## Golm1 (Golgi membrane protein 1), Rattus norvegicus

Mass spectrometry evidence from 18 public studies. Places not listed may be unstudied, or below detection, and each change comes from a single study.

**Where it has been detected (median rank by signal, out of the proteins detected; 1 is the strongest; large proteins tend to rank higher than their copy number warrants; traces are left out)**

cerebrospinal fluid	no. 310 of 480 (1 study)
heart primordium	no. 1400 of 7200 (1 study)
primitive heart tube	no. 1600 of 7100 (1 study)
R28 cells	no. 1700 of 4200 (1 study)
liver	no. 2200 of 4100 (3 studies, 1700 to 2700)
atrial cardiomyocytes	no. 2500 of 4400 (1 study)
cardiomyocytes	no. 2800 of 5500 (1 study)
left ventricle	no. 3000 of 5400 (1 study)
kidney tubules	no. 3200 of 5900 (1 study)
right atrium	no. 3100 of 5700 (1 study)
right ventricle	no. 3000 of 5300 (1 study)
INS-1 cells	no. 3000 of 5000 (1 study)
neurointermediate lobe of pituitary	no. 3700 of 7400 (2 studies, 3500 to 3900)
INS-1E cells	no. 4400 of 10000 (1 study)
heart	no. 3600 of 6500 (2 studies, 3200 to 4000)
left atrium	no. 3400 of 5600 (1 study)
hippocampus	no. 3900 of 5600 (1 study)

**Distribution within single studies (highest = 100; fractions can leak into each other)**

fractions of INS-1E cells: membranes 100, whole 62, nucleus 31, cytoplasm 10

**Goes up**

NHE6 knockout vs wild type [hippocampus of 8.5-month-old male rats]: 2.1-fold (n=7)

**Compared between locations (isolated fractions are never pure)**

cytoplasm vs total lysate [Rattus norvegicus INS-1E cells]: 8.9-fold lower (n=3)
nucleus vs total lysate [Rattus norvegicus INS-1E cells]: 2.1-fold lower (n=3)